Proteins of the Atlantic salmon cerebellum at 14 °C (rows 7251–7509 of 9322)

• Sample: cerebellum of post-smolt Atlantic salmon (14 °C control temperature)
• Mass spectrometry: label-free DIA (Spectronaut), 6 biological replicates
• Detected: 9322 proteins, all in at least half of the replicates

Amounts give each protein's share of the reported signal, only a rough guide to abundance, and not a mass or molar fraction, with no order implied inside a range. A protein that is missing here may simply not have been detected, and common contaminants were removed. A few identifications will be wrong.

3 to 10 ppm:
{"Symbol": "ACOT8", "Accession": "C0HA40", "Protein name": "Acyl-coenzyme A thioesterase 8"}
{"Symbol": "adgrl3", "Accession": "A0A1S3N7A5", "Protein name": "Latrophilin-3 isoform X1"}
{"Symbol": "ANX2A", "Accession": "B5X865", "Protein name": "Annexin"}
{"Symbol": "ARSB", "Accession": "C0HA16", "Protein name": "Arylsulfatase B"}
{"Symbol": "ASC", "Accession": "B9EMD0", "Protein name": "Apoptosis-associated speck-like protein containing a CARD"}
{"Symbol": "brap", "Accession": "A0A1S3KWY0", "Protein name": "BRCA1-associated protein"}
{"Symbol": "CATB", "Accession": "B5X4P4", "Protein name": "Cathepsin B"}
{"Symbol": "cdk19", "Accession": "A0A1S3M9R1", "Protein name": "Cyclin-dependent kinase 19 isoform X1"}
{"Symbol": "cgnl1", "Accession": "A0A1S3KUJ3", "Protein name": "Cingulin-like protein 1"}
{"Symbol": "ciao1a", "Accession": "B5X9P2", "Protein name": "Probable cytosolic iron-sulfur protein assembly protein ciao1-A"}
{"Symbol": "ciz1", "Accession": "A0A1S3KZY2", "Protein name": "Cip1-interacting zinc finger protein"}
{"Symbol": "cnnm2", "Accession": "A0A1S3Q100", "Protein name": "Metal transporter"}
{"Symbol": "COMD6", "Accession": "B5XAP3", "Protein name": "COMM domain-containing protein 6"}
{"Symbol": "CRK", "Accession": "C0H993", "Protein name": "Adapter molecule crk"}
{"Symbol": "cssa21h2orf69", "Accession": "A0A1S3NVG4", "Protein name": "UPF0565 protein C2orf69 homolog isoform X1"}
{"Symbol": "cwf19l1", "Accession": "A0A1S3QFW0", "Protein name": "CWF19-like protein 1"}
{"Symbol": "dcaf11", "Accession": "A0A1S3Q9D0", "Protein name": "DDB1- and CUL4-associated factor 11"}
{"Symbol": "ddx20", "Accession": "A0A1S3LGX0", "Protein name": "RNA helicase"}
{"Symbol": "DJB12", "Accession": "B5X3X1", "Protein name": "DnaJ homolog subfamily B member 12"}
{"Symbol": "DUS3L", "Accession": "B5X496", "Protein name": "tRNA-dihydrouridine(47) synthase"}
{"Symbol": "e41l5", "Accession": "A0A1S3PMJ0", "Protein name": "Band 4.1-like protein 5 isoform X1"}
{"Symbol": "EDF1", "Accession": "B5DGP7", "Protein name": "Endothelial differentiation-related factor 1 homolog"}
{"Symbol": "efr3a", "Accession": "A0A1S3LUP2", "Protein name": "Protein EFR3 homolog A isoform X1"}
{"Symbol": "eftud1", "Accession": "A0A1S3KXY6", "Protein name": "Elongation factor Tu GTP-binding domain-containing protein 1"}
{"Symbol": "ERGI2", "Accession": "B5X273", "Protein name": "Endoplasmic reticulum-Golgi intermediate compartment protein"}
{"Symbol": "f131b", "Accession": "A0A1S3M1T0", "Protein name": "FAM131B isoform X1"}
{"Symbol": "f9", "Accession": "A0A1S3RIB5", "Protein name": "Coagulation factor IX"}
{"Symbol": "FBLN1", "Accession": "B5X3N0", "Protein name": "Fibulin-1"}
{"Symbol": "gdap2", "Accession": "A0A1S3PPD1", "Protein name": "Ganglioside-induced differentiation-associated protein 2 isoform X1"}
{"Symbol": "GILT", "Accession": "B5X9P7", "Protein name": "Gamma-interferon-inducible lysosomal thiol reductase"}
{"Symbol": "GLRX1", "Accession": "B5XBD7", "Protein name": "Glutaredoxin-1"}
{"Symbol": "grin2b", "Accession": "A0A1S3RAD4", "Protein name": "Glutamate receptor"}
{"Symbol": "heatr5a", "Accession": "A0A1S3RBP3", "Protein name": "HEAT repeat-containing protein 5A isoform X1"}
{"Symbol": "HS2ST", "Accession": "C0HAJ5", "Protein name": "Heparan sulfate 2-O-sulfotransferase 1"}
{"Symbol": "ids", "Accession": "A0A1S3SV58", "Protein name": "Iduronate 2-sulfatase isoform X1"}
{"Symbol": "IF4EA", "Accession": "B9EP31", "Protein name": "Eukaryotic translation initiation factor 4E-1A"}
{"Symbol": "ISOC2", "Accession": "B5X7K1", "Protein name": "Isochorismatase domain-containing protein 2, mitochondrial"}
{"Symbol": "itgb4", "Accession": "A0A1S3Q4Y1", "Protein name": "Integrin beta"}
{"Symbol": "KCTD6", "Accession": "B5XCE6", "Protein name": "BTB/POZ domain-containing protein KCTD6"}
{"Symbol": "khk", "Accession": "A0A1S3RYN5", "Protein name": "Ketohexokinase isoform X1"}
{"Symbol": "KTI12", "Accession": "B5X8A8", "Protein name": "KTI12 homolog"}
{"Symbol": "lcn2", "Accession": "A0A1S3KR13", "Protein name": "Neutrophil gelatinase-associated lipocalin isoform X1"}
{"Symbol": "LOC100136496", "Accession": "Q0ZDL5", "Protein name": "Optineurin"}
{"Symbol": "LOC100194660", "Accession": "A0A1S3LJJ2", "Protein name": "Y-box binding protein-2 isoform X1"}
{"Symbol": "LOC100380651", "Accession": "A0A1S3RZY5", "Protein name": "Protein virilizer homolog"}
{"Symbol": "LOC100380679", "Accession": "A0A1S3L727", "Protein name": "Calcineurin subunit B type 1"}
{"Symbol": "LOC106560277", "Accession": "A0A1S3KJI6", "Protein name": "Uncharacterized protein KIAA1211 homolog isoform X1"}
{"Symbol": "LOC106560331", "Accession": "A0A1S3KJV8", "Protein name": "Glutamine synthetase"}
{"Symbol": "LOC106560380", "Accession": "A0A1S3KJH0", "Protein name": "Rho GTPase-activating protein 39-like isoform X1"}
{"Symbol": "LOC106560430", "Accession": "A0A1S3KJP0", "Protein name": "Non-specific lipid-transfer protein-like"}
{"Symbol": "LOC106560500", "Accession": "A0A1S3KJM5", "Protein name": "Torsin-1A-interacting protein 2-like isoform X1"}
{"Symbol": "LOC106561157", "Accession": "A0A1S3KNQ5", "Protein name": "Ras-specific guanine nucleotide-releasing factor 2-like"}
{"Symbol": "LOC106561322", "Accession": "A0A1S3KPM0", "Protein name": "ELKS/Rab6-interacting/CAST family member 1-like isoform X1"}
{"Symbol": "LOC106561707", "Accession": "A0A1S3KRQ4", "Protein name": "5'-nucleotidase domain-containing protein 3-like"}
{"Symbol": "LOC106562232", "Accession": "A0A1S3KUT3", "Protein name": "Mucin-2-like isoform X1"}
{"Symbol": "LOC106562918", "Accession": "A0A1S3KYW5", "Protein name": "Zinc finger FYVE domain-containing protein 16-like isoform X1"}
{"Symbol": "LOC106564051", "Accession": "A0A1S3L3K3", "Protein name": "PDZ and LIM domain protein 5-like isoform X1"}
{"Symbol": "LOC106564242", "Accession": "A0A1S3L4Q6", "Protein name": "GTPase IMAP family member 7-like"}
{"Symbol": "LOC106564822", "Accession": "A0A1S3L6Y5", "Protein name": "Protein dpy-30 homolog isoform X1"}
{"Symbol": "LOC106565202", "Accession": "A0A1S3L997", "Protein name": "Syntaxin-18"}
{"Symbol": "LOC106565273", "Accession": "A0A1S3L9M8", "Protein name": "Ral GTPase-activating protein subunit beta-like isoform X1"}
{"Symbol": "LOC106565327", "Accession": "A0A1S3L9Y5", "Protein name": "Metabotropic glutamate receptor 2-like"}
{"Symbol": "LOC106565337", "Accession": "A0A1S3LAE9", "Protein name": "Double-stranded RNA-binding protein Staufen homolog 1-like isoform X1"}
{"Symbol": "LOC106565365", "Accession": "A0A1S3LAB4", "Protein name": "Unconventional myosin-VI"}
{"Symbol": "LOC106565727", "Accession": "A0A1S3LDQ0", "Protein name": "Contactin-4-like isoform X1"}
{"Symbol": "LOC106565731", "Accession": "A0A1S3LDR8", "Protein name": "Serine/threonine-protein phosphatase 4 regulatory subunit 2-B-like isoform X1"}
{"Symbol": "LOC106565810", "Accession": "A0A1S3LDE0", "Protein name": "Carbonic anhydrase"}
{"Symbol": "LOC106566056", "Accession": "A0A1S3LEF4", "Protein name": "Importin-9"}
{"Symbol": "LOC106566065", "Accession": "A0A1S3LEH8", "Protein name": "Ubiquitin-like modifier-activating enzyme 1"}
{"Symbol": "LOC106566370", "Accession": "A0A1S3LFT0", "Protein name": "RIMS-binding protein 2-like isoform X1"}
{"Symbol": "LOC106566376", "Accession": "A0A1S3LH03", "Protein name": "Emerin-like isoform X1"}
{"Symbol": "LOC106566693", "Accession": "A0A1S3LHN9", "Protein name": "Guanine nucleotide-binding protein G(S) subunit alpha-like"}
{"Symbol": "LOC106566813", "Accession": "A0A1S3LJL8", "Protein name": "Immunoglobulin superfamily member 21-like isoform X1"}
{"Symbol": "LOC106567625", "Accession": "A0A1S3LNP6", "Protein name": "non-specific serine/threonine protein kinase"}
{"Symbol": "LOC106568185", "Accession": "A0A1S3LSH1", "Protein name": "PDZ and LIM domain protein 5-like isoform X1"}
{"Symbol": "LOC106568426", "Accession": "A0A1S3LTA9", "Protein name": "Long-chain fatty acid transport protein 4-like"}
{"Symbol": "LOC106569376", "Accession": "A0A1S3LZB3", "Protein name": "Peroxisomal biogenesis factor 19"}
{"Symbol": "LOC106569474", "Accession": "A0A1S3LZP6", "Protein name": "DNA replication licensing factor MCM6"}
{"Symbol": "LOC106569477", "Accession": "A0A1S3M081", "Protein name": "Leucine-rich repeat-containing protein 16B-like isoform X1"}
{"Symbol": "LOC106569716", "Accession": "A0A1S3M0Q1", "Protein name": "cathepsin X"}
{"Symbol": "LOC106569720", "Accession": "A0A1S3M0W3", "Protein name": "D-threo-3-hydroxyaspartate dehydratase-like"}
{"Symbol": "LOC106570147", "Accession": "A0A1S3M412", "Protein name": "Protein PRRC2A-like"}
{"Symbol": "LOC106570444", "Accession": "A0A1S3M4U1", "Protein name": "Protein zer-1 homolog"}
{"Symbol": "LOC106570463", "Accession": "A0A1S3M5P1", "Protein name": "Neurabin-1-like isoform X1"}
{"Symbol": "LOC106570981", "Accession": "A0A1S3M7W1", "Protein name": "Probable global transcription activator SNF2L2"}
{"Symbol": "LOC106571008", "Accession": "A0A1S3M813", "Protein name": "Protein FAM167A-like"}
{"Symbol": "LOC106571253", "Accession": "A0A1S3M8N0", "Protein name": "Apical junction component 1 homolog"}
{"Symbol": "LOC106571286", "Accession": "A0A1S3M9G2", "Protein name": "Cannabinoid receptor"}
{"Symbol": "LOC106571994", "Accession": "A0A1S3MD87", "Protein name": "UPF0688 protein C1orf174 homolog"}
{"Symbol": "LOC106572294", "Accession": "A0A1S3MFG6", "Protein name": "Phosphatidylinositol 3,4,5-trisphosphate-dependent Rac exchanger 1 protein-like"}
{"Symbol": "LOC106572411", "Accession": "A0A1S3MGK2", "Protein name": "NEDD8-activating enzyme E1 catalytic subunit-like isoform X1"}
{"Symbol": "LOC106572434", "Accession": "A0A1S3MFW3", "Protein name": "IQ motif and SEC7 domain-containing protein 2-like"}
{"Symbol": "LOC106572789", "Accession": "A0A1S3MI25", "Protein name": "La-related protein 4-like isoform X1"}
{"Symbol": "LOC106572871", "Accession": "A0A1S3MIH1", "Protein name": "AMP deaminase 2-like"}
{"Symbol": "LOC106572946", "Accession": "A0A1S3MII6", "Protein name": "IQ motif and SEC7 domain-containing protein 2-like"}
{"Symbol": "LOC106573117", "Accession": "A0A1S3MJN4", "Protein name": "Testin"}
{"Symbol": "LOC106573218", "Accession": "A0A1S3MK08", "Protein name": "Alpha-parvin-like"}
{"Symbol": "LOC106573224", "Accession": "A0A1S3MKA5", "Protein name": "Liprin-beta-2-like isoform X1"}
{"Symbol": "LOC106573299", "Accession": "A0A1S3MKU1", "Protein name": "Liprin-beta-1-like isoform X1"}
{"Symbol": "LOC106573618", "Accession": "A0A1S3MMF2", "Protein name": "Serine/threonine-protein phosphatase 6 regulatory subunit 3-like isoform X1"}
{"Symbol": "LOC106575786", "Accession": "A0A1S3MYX2", "Protein name": "Ubiquitin-like-conjugating enzyme ATG3"}
{"Symbol": "LOC106575904", "Accession": "A0A1S3MY51", "Protein name": "Charged multivesicular body protein 2b-like"}
{"Symbol": "LOC106576041", "Accession": "A0A1S3MYV4", "Protein name": "Acyl-coenzyme A thioesterase 5-like isoform X1"}
{"Symbol": "LOC106576169", "Accession": "A0A1S3MZG7", "Protein name": "Lipase maturation factor"}
{"Symbol": "LOC106576364", "Accession": "A0A1S3N0K3", "Protein name": "Membrane-associated guanylate kinase, WW and PDZ domain-containing protein 2-like"}
{"Symbol": "LOC106576842", "Accession": "A0A1S3N2T6", "Protein name": "receptor protein-tyrosine kinase"}
{"Symbol": "LOC106577576", "Accession": "A0A1S3N727", "Protein name": "Stabilizer of axonemal microtubules 2-like isoform X1"}
{"Symbol": "LOC106577852", "Accession": "A0A1S3N8V8", "Protein name": "Vang-like protein"}
{"Symbol": "LOC106578100", "Accession": "A0A1S3N9N4", "Protein name": "non-specific serine/threonine protein kinase"}
{"Symbol": "LOC106578640", "Accession": "A0A1S3NCE0", "Protein name": "X-ray repair cross-complementing protein 5-like"}
{"Symbol": "LOC106578855", "Accession": "A0A1S3NEJ2", "Protein name": "Dual specificity mitogen-activated protein kinase kinase 4-like"}
{"Symbol": "LOC106578867", "Accession": "A0A1S3NEB5", "Protein name": "WD repeat domain phosphoinositide-interacting protein 3-like"}
{"Symbol": "LOC106579593", "Accession": "A0A1S3NIV8", "Protein name": "Apoptosis regulator Bcl-2-like"}
{"Symbol": "LOC106580130", "Accession": "A0A1S3NLL5", "Protein name": "Formin-binding protein 1-like isoform X1"}
{"Symbol": "LOC106580199", "Accession": "A0A1S3NM34", "Protein name": "Peptidyl-prolyl cis-trans isomerase"}
{"Symbol": "LOC106580283", "Accession": "A0A1S3NMK2", "Protein name": "BSD domain-containing protein 1-like"}
{"Symbol": "LOC106580463", "Accession": "A0A1S3NNM3", "Protein name": "Ankyrin repeat and LEM domain-containing protein 2-like"}
{"Symbol": "LOC106580555", "Accession": "A0A1S3NPP6", "Protein name": "Phosphoglucomutase-like protein 5"}
{"Symbol": "LOC106580628", "Accession": "A0A1S3NPK9", "Protein name": "Niban-like protein 1 isoform X1"}
{"Symbol": "LOC106581002", "Accession": "A0A1S3NRS7", "Protein name": "Complement C4-B-like"}
{"Symbol": "LOC106581015", "Accession": "A0A1S3NSF2", "Protein name": "Olfactory marker protein-like"}
{"Symbol": "LOC106581037", "Accession": "A0A1S3NRZ9", "Protein name": "GA-binding protein subunit beta-1-like isoform X1"}
{"Symbol": "LOC106581155", "Accession": "A0A1S3NSX2", "Protein name": "Probable C-mannosyltransferase DPY19L1"}
{"Symbol": "LOC106581393", "Accession": "A0A1S3NU00", "Protein name": "Glutamate receptor"}
{"Symbol": "LOC106581638", "Accession": "A0A1S3NVJ2", "Protein name": "Zinc finger protein ZIC 2-like"}
{"Symbol": "LOC106581759", "Accession": "A0A1S3NW80", "Protein name": "Rap guanine nucleotide exchange factor 4-like isoform X1"}
{"Symbol": "LOC106582013", "Accession": "A0A1S3NXK8", "Protein name": "SPRY domain-containing protein 7"}
{"Symbol": "LOC106582185", "Accession": "A0A1S3NYY3", "Protein name": "GRIP and coiled-coil domain-containing protein 2-like isoform X2"}
{"Symbol": "LOC106582711", "Accession": "A0A1S3P1W4", "Protein name": "Neuron navigator 1-like isoform X1"}
{"Symbol": "LOC106583228", "Accession": "A0A1S3P4R6", "Protein name": "Endoplasmic reticulum lectin"}
{"Symbol": "LOC106583399", "Accession": "A0A1S3P5X7", "Protein name": "Endophilin-A3-like isoform X1"}
{"Symbol": "LOC106583604", "Accession": "A0A1S3P767", "Protein name": "Keratin, type II cytoskeletal 8-like"}
{"Symbol": "LOC106583764", "Accession": "A0A1S3P859", "Protein name": "Arf-GAP with coiled-coil, ANK repeat and PH domain-containing protein"}
{"Symbol": "LOC106584221", "Accession": "A0A1S3PAS6", "Protein name": "CTP synthase"}
{"Symbol": "LOC106585446", "Accession": "A0A1S3PHI8", "Protein name": "Serine/threonine-protein phosphatase"}
{"Symbol": "LOC106586202", "Accession": "A0A1S3PN10", "Protein name": "non-specific serine/threonine protein kinase"}
{"Symbol": "LOC106586213", "Accession": "A0A1S3PM31", "Protein name": "Lupus La protein homolog B-like"}
{"Symbol": "LOC106586434", "Accession": "A0A1S3PNI5", "Protein name": "Low-density lipoprotein receptor-related protein 1B-like isoform X1"}
{"Symbol": "LOC106587363", "Accession": "A0A1S3PU26", "Protein name": "Fibulin-7-like"}
{"Symbol": "LOC106587368", "Accession": "A0A1S3PVF2", "Protein name": "EVI5-like protein isoform X1"}
{"Symbol": "LOC106587688", "Accession": "A0A1S3PX29", "Protein name": "Cell surface glycoprotein 1-like"}
{"Symbol": "LOC106588119", "Accession": "A0A1S3PX33", "Protein name": "Transmembrane emp24 domain-containing protein 3-like"}
{"Symbol": "LOC106588184", "Accession": "A0A1S3PYW2", "Protein name": "Secretory carrier-associated membrane protein"}
{"Symbol": "LOC106588714", "Accession": "A0A1S3Q0Q9", "Protein name": "Adseverin-like"}
{"Symbol": "LOC106588900", "Accession": "A0A1S3Q1T3", "Protein name": "Regulation of nuclear pre-mRNA domain-containing protein 1A-like"}
{"Symbol": "LOC106588927", "Accession": "A0A1S3Q1W3", "Protein name": "Cytoplasmic dynein 1 intermediate chain 1-like"}
{"Symbol": "LOC106589086", "Accession": "A0A1S3Q2X0", "Protein name": "Cytosolic 5'-nucleotidase 1A-like"}
{"Symbol": "LOC106589294", "Accession": "A0A1S3Q3M8", "Protein name": "Unconventional myosin-Id-like"}
{"Symbol": "LOC106589300", "Accession": "A0A1S3Q3N4", "Protein name": "RNA helicase"}
{"Symbol": "LOC106589505", "Accession": "A0A1S3Q4Z4", "Protein name": "Uncharacterized protein LOC106589505 isoform X1"}
{"Symbol": "LOC106589535", "Accession": "A0A1S3Q558", "Protein name": "Cold shock domain-containing protein C2-like"}
{"Symbol": "LOC106590562", "Accession": "A0A1S3QAZ0", "Protein name": "Complement C3-like"}
{"Symbol": "LOC106591788", "Accession": "A0A1S3QEX0", "Protein name": "Cartilage acidic protein 1-like isoform X1"}
{"Symbol": "LOC106592017", "Accession": "A0A1S3QFP8", "Protein name": "PH-interacting protein-like"}
{"Symbol": "LOC106592210", "Accession": "A0A1S3QG77", "Protein name": "WW domain-binding protein 4-like"}
{"Symbol": "LOC106592296", "Accession": "A0A1S3QGH5", "Protein name": "Latrophilin-3-like"}
{"Symbol": "LOC106593286", "Accession": "A0A1S3QJ95", "Protein name": "Unconventional myosin-Ie-like isoform X1"}
{"Symbol": "LOC106593519", "Accession": "A0A1S3QLU3", "Protein name": "cGMP-dependent 3',5'-cyclic phosphodiesterase-like"}
{"Symbol": "LOC106594418", "Accession": "A0A1S3QMR4", "Protein name": "Protein NOXP20-like"}
{"Symbol": "LOC106595892", "Accession": "A0A1S3QRM9", "Protein name": "E3 ubiquitin-protein ligase RBBP6-like isoform X1"}
{"Symbol": "LOC106596082", "Accession": "A0A1S3QT57", "Protein name": "Casein kinase I isoform delta-like"}
{"Symbol": "LOC106596225", "Accession": "A0A1S3R960", "Protein name": "Coiled-coil domain-containing protein 43"}
{"Symbol": "LOC106597902", "Accession": "A0A1S3QWL9", "Protein name": "Collagen alpha-1(VIII) chain-like"}
{"Symbol": "LOC106598210", "Accession": "A0A1S3QXX0", "Protein name": "Huntingtin-like"}
{"Symbol": "LOC106598932", "Accession": "A0A1S3QZ97", "Protein name": "Gelsolin-like"}
{"Symbol": "LOC106599140", "Accession": "A0A1S3R025", "Protein name": "Holocytochrome c-type synthase"}
{"Symbol": "LOC106599330", "Accession": "A0A1S3R0U2", "Protein name": "PAX-interacting protein 1-like isoform X1"}
{"Symbol": "LOC106599484", "Accession": "A0A1S3R1I3", "Protein name": "La-related protein 4B-like"}
{"Symbol": "LOC106600427", "Accession": "A0A1S3R4F8", "Protein name": "Niemann-Pick C1 protein-like"}
{"Symbol": "LOC106600554", "Accession": "A0A1S3R533", "Protein name": "Glycine-rich RNA-binding protein-like isoform X1"}
{"Symbol": "LOC106600788", "Accession": "A0A1S3R6B5", "Protein name": "Rho GTPase-activating protein 23-like isoform X1"}
{"Symbol": "LOC106600799", "Accession": "A0A1S3R868", "Protein name": "MAGUK p55 subfamily member 3-like isoform X1"}
{"Symbol": "LOC106600823", "Accession": "A0A1S3R8B2", "Protein name": "Protein CASC3"}
{"Symbol": "LOC106600853", "Accession": "A0A1S3R6Q6", "Protein name": "Neurabin-2-like"}
{"Symbol": "LOC106600940", "Accession": "A0A1S3R8P3", "Protein name": "carnitine O-palmitoyltransferase"}
{"Symbol": "LOC106600985", "Accession": "A0A1S3R823", "Protein name": "Voltage-dependent L-type calcium channel subunit beta-1"}
{"Symbol": "LOC106601024", "Accession": "A0A1S3R7K8", "Protein name": "Phosphoinositide phospholipase C"}
{"Symbol": "LOC106601060", "Accession": "A0A1S3R8I8", "Protein name": "KN motif and ankyrin repeat domain-containing protein 2-like"}
{"Symbol": "LOC106601086", "Accession": "A0A1S3R7X8", "Protein name": "E3 ubiquitin-protein ligase"}
{"Symbol": "LOC106601341", "Accession": "A0A1S3R9Z8", "Protein name": "Mucin-17-like isoform X1"}
{"Symbol": "LOC106601980", "Accession": "A0A1S3RDQ8", "Protein name": "Epsin-3-like"}
{"Symbol": "LOC106602527", "Accession": "A0A1S3RFL7", "Protein name": "Palmitoyltransferase"}
{"Symbol": "LOC106603099", "Accession": "A0A1S3RHJ4", "Protein name": "receptor protein-tyrosine kinase"}
{"Symbol": "LOC106603102", "Accession": "A0A1S3RIY1", "Protein name": "RNA methyltransferase"}
{"Symbol": "LOC106603132", "Accession": "A0A1S3RHU2", "Protein name": "Zinc finger protein-like 1"}
{"Symbol": "LOC106603134", "Accession": "A0A1S3RJ73", "Protein name": "Vacuolar protein sorting-associated protein 51 homolog"}
{"Symbol": "LOC106603269", "Accession": "A0A1S3RIV6", "Protein name": "Alpha-L-fucosidase"}
{"Symbol": "LOC106603544", "Accession": "A0A1S3RMD1", "Protein name": "dolichyl-diphosphooligosaccharide--protein glycotransferase"}
{"Symbol": "LOC106604281", "Accession": "A0A1S3RPQ1", "Protein name": "Clathrin interactor 1-like"}
{"Symbol": "LOC106604855", "Accession": "A0A1S3RSZ1", "Protein name": "Fructose-bisphosphate aldolase"}
{"Symbol": "LOC106605405", "Accession": "A0A1S3RW31", "Protein name": "Endonuclease domain-containing 1 protein-like"}
{"Symbol": "LOC106606423", "Accession": "A0A1S3S0V9", "Protein name": "Cytohesin-1-like"}
{"Symbol": "LOC106607129", "Accession": "A0A1S3S4P5", "Protein name": "TRIO and F-actin-binding protein-like isoform X1"}
{"Symbol": "LOC106607750", "Accession": "A0A1S3S845", "Protein name": "Protein-L-isoaspartate(D-aspartate) O-methyltransferase isoform X1"}
{"Symbol": "LOC106607896", "Accession": "A0A1S3S934", "Protein name": "WD repeat-containing protein 26-like isoform X1"}
{"Symbol": "LOC106607994", "Accession": "A0A1S3S9P2", "Protein name": "Ras-related protein Rab"}
{"Symbol": "LOC106608472", "Accession": "A0A1S3SC14", "Protein name": "Testican-2-like isoform X1"}
{"Symbol": "LOC106608946", "Accession": "A0A1S3SE92", "Protein name": "Neurosecretory protein VGF-like isoform X1"}
{"Symbol": "LOC106609350", "Accession": "A0A1S3SGW3", "Protein name": "PHD finger-like domain-containing protein 5A isoform X2"}
{"Symbol": "LOC106610594", "Accession": "A0A1S3SM92", "Protein name": "cyclic pyranopterin monophosphate synthase"}
{"Symbol": "LOC106610712", "Accession": "A0A1S3SMW1", "Protein name": "ADP-dependent glucokinase-like"}
{"Symbol": "LOC106610714", "Accession": "A0A1S3SMX4", "Protein name": "Kinesin-like protein KIF13B isoform X1"}
{"Symbol": "LOC106610747", "Accession": "A0A1S3SN30", "Protein name": "Nuclear receptor-binding protein-like isoform X1"}
{"Symbol": "LOC106611179", "Accession": "A0A1S3SQH7", "Protein name": "Melanoma inhibitory activity protein 3-like isoform X1"}
{"Symbol": "LOC106611269", "Accession": "A0A1S3SR00", "Protein name": "Calmin-like isoform X1"}
{"Symbol": "LOC106611741", "Accession": "A0A1S3STU1", "Protein name": "Disks large homolog 3-like isoform X1"}
{"Symbol": "LOC106611828", "Accession": "A0A1S3SU97", "Protein name": "Protocadherin alpha-C2-like"}
{"Symbol": "LOC106612032", "Accession": "A0A1S3SVD1", "Protein name": "phosphatidylinositol-3-phosphatase"}
{"Symbol": "LOC106612102", "Accession": "A0A1S3SVR4", "Protein name": "Cathepsin F-like isoform X1"}
{"Symbol": "LOC106612137", "Accession": "A0A1S3SW07", "Protein name": "RING-type E3 ubiquitin transferase"}
{"Symbol": "LOC106612408", "Accession": "A0A1S3SXC6", "Protein name": "RUN and FYVE domain-containing protein 2-like isoform X1"}
{"Symbol": "LOC106612605", "Accession": "A0A1S3SYI0", "Protein name": "Glutamate--cysteine ligase"}
{"Symbol": "LOC106613023", "Accession": "A0A1S3T166", "Protein name": "Cell adhesion molecule 1-like isoform X2"}
{"Symbol": "LOC106613677", "Accession": "A0A1S3T4Z4", "Protein name": "Zinc finger RNA-binding protein-like isoform X1"}
{"Symbol": "LOC106613784", "Accession": "A0A1S3T5K1", "Protein name": "peptidylprolyl isomerase"}
{"Symbol": "LOC106613967", "Accession": "A0A1S3T6U0", "Protein name": "Flavin-containing monooxygenase"}
{"Symbol": "lyrm7", "Accession": "A0A1S3MD19", "Protein name": "Complex III assembly factor LYRM7"}
{"Symbol": "LYSC2", "Accession": "B5XA65", "Protein name": "Lysozyme C II"}
{"Symbol": "mkk6b", "Accession": "B5SU14", "Protein name": "MAPK kinase 6b"}
{"Symbol": "mlst8", "Accession": "A0A1S3Q5C1", "Protein name": "Target of rapamycin complex subunit lst8"}
{"Symbol": "mmrn2", "Accession": "A0A1S3N2F1", "Protein name": "Multimerin-2"}
{"Symbol": "mta", "Accession": "P68504", "Protein name": "Metallothionein A"}
{"Symbol": "mvk", "Accession": "A0A1S3NLY7", "Protein name": "Mevalonate kinase"}
{"Symbol": "nploc4", "Accession": "A0A1S3SUS7", "Protein name": "Nuclear protein localization protein 4 homolog"}
{"Symbol": "pan2", "Accession": "A0A1S3LLC1", "Protein name": "PAN2-PAN3 deadenylation complex catalytic subunit PAN2"}
{"Symbol": "paox", "Accession": "A0A1S3N3E8", "Protein name": "Peroxisomal N(1)-acetyl-spermine/spermidine oxidase"}
{"Symbol": "pcdh10", "Accession": "A0A1S3SU15", "Protein name": "Protocadherin-10 isoform X1"}
{"Symbol": "pex14", "Accession": "A0A1S3MDN4", "Protein name": "Peroxisomal membrane protein PEX14"}
{"Symbol": "ppp1r21", "Accession": "A0A1S3Q6H5", "Protein name": "Protein phosphatase 1 regulatory subunit 21"}
{"Symbol": "prdm10", "Accession": "A0A1S3T376", "Protein name": "PR domain zinc finger protein 10"}
{"Symbol": "prkacb", "Accession": "A0A1S3T3E7", "Protein name": "cAMP-dependent protein kinase"}
{"Symbol": "proc", "Accession": "A0A1S3LUK3", "Protein name": "Vitamin K-dependent protein C"}
{"Symbol": "prxl2b", "Accession": "B5X9L9", "Protein name": "Prostamide/prostaglandin F synthase"}
{"Symbol": "rexo2", "Accession": "A0A1S3RM03", "Protein name": "Oligoribonuclease, mitochondrial"}
{"Symbol": "rftn2", "Accession": "A0A1S3PN01", "Protein name": "Raftlin-2"}
{"Symbol": "RM24", "Accession": "B5X6C2", "Protein name": "Probable 39S ribosomal protein L24, mitochondrial"}
{"Symbol": "rngtt", "Accession": "A0A1S3S7A3", "Protein name": "mRNA-capping enzyme"}
{"Symbol": "RPAC1", "Accession": "B5X7Z3", "Protein name": "DNA-directed RNA polymerases I and III subunit RPAC1"}
{"Symbol": "RT06", "Accession": "B5XFF8", "Protein name": "28S ribosomal protein S6, mitochondrial"}
{"Symbol": "RT35", "Accession": "B5XBS7", "Protein name": "28S ribosomal protein S35, mitochondrial"}
{"Symbol": "SAT2", "Accession": "C0HD38", "Protein name": "Diamine N-acetyltransferase 2"}
{"Symbol": "sept8", "Accession": "A0A1S3RMG1", "Protein name": "Septin"}
{"Symbol": "SF3B5", "Accession": "B9EQE5", "Protein name": "Splicing factor 3B subunit 5"}
{"Symbol": "shc3", "Accession": "A0A1S3LTT4", "Protein name": "SHC-transforming protein 3 isoform X1"}
{"Symbol": "snx30", "Accession": "A0A1S3LUJ8", "Protein name": "Sorting nexin-30 isoform X1"}
{"Symbol": "sptlc1", "Accession": "A0A1S3MCX2", "Protein name": "Serine palmitoyltransferase 1 isoform X1"}
{"Symbol": "SQSTM", "Accession": "B5X3Q9", "Protein name": "Sequestosome-1"}
{"Symbol": "sugt1", "Accession": "A0A1S3R3P2", "Protein name": "Protein SGT1 homolog isoform X1"}
{"Symbol": "syne1", "Accession": "A0A1S3S9T0", "Protein name": "Nesprin-1 isoform X1"}
{"Symbol": "T10", "Accession": "C0H9V2", "Protein name": "Ser/Thr-rich protein T10 in DGCR region"}
{"Symbol": "tatdn1", "Accession": "A0A1S3PZU2", "Protein name": "Deoxyribonuclease TATDN1 isoform X1"}
{"Symbol": "TFP11", "Accession": "C0HBA0", "Protein name": "Tuftelin-interacting protein 11"}
{"Symbol": "tgfbi", "Accession": "A0A1S2X0R2", "Protein name": "Transforming growth factor-beta-induced protein ig-h3 precursor"}
{"Symbol": "THAS", "Accession": "C0H8T2", "Protein name": "Thromboxane-A synthase"}
{"Symbol": "TIP41", "Accession": "B2XBN7", "Protein name": "TIP41-like protein"}
{"Symbol": "usp24", "Accession": "A0A1S3PAX5", "Protein name": "Ubiquitin carboxyl-terminal hydrolase 24 isoform X1"}
{"Symbol": "vti1b", "Accession": "A0A1S3SSA1", "Protein name": "Vesicle transport through interaction with t-SNAREs homolog 1B"}
{"Symbol": "ZADH1", "Accession": "B5X7T0", "Protein name": "Prostaglandin reductase 2"}
{"Symbol": "zfr", "Accession": "A0A1S3M7R6", "Protein name": "Zinc finger RNA-binding protein isoform X1"}